== Bridge-like lipid transfer protein family member 1 (KIAA1109), Homo sapiens ==

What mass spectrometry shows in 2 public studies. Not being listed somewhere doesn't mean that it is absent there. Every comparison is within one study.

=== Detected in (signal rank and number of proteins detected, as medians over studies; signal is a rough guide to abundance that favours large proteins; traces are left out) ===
  blood platelets — #2100 of 4100 (1 study)

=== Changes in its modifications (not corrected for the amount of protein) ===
  S1305 phosphorylation (A0A7P0T938): human pluripotent stem cells differentiating into cerebral organoids | 4 days vs 0 min of differentiation | 1.6-fold lower (n=4)
  S1323 phosphorylation (A0A7P0T938): human pluripotent stem cells differentiating into cerebral organoids | 8 days vs 0 min of differentiation | 1.5-fold higher (n=4)